**GDI3644 NHL repeat containing protein, Gluconacetobacter diazotrophicus**

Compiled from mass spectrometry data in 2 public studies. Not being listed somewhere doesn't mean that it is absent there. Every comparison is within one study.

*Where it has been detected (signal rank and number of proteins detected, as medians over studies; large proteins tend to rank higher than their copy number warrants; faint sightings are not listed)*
- cultured cells | rank 390 of 690 (1 study)

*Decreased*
- Gluconacetobacter diazotrophicus PAL5 cells grown to exponential phase; 2.5 mM CoCl2 vs untreated: 3.4-fold (n=3)
- Gluconacetobacter diazotrophicus PAL5 cell cultures; 3.5 mM zinc chloride (12 h) vs untreated: 1.7-fold (n=3)